Stress up-regulated Nod 19 protein (MAC9.6), Arabidopsis thaliana

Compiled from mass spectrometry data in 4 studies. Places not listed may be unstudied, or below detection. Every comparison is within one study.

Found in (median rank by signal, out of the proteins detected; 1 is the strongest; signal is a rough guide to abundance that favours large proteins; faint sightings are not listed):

seed	rank 3700 of 7800 (1 study)
seedling	rank 4600 of 6800 (1 study)
whole plant	rank 6800 of 10000 (1 study)

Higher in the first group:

Cvi-0 vs Col-0, imbibed seeds, monosomal fraction — seeds of Arabidopsis thaliana accession Cvi-0 vs seeds of Arabidopsis thaliana accession Col-0 — 2.6× (n=3)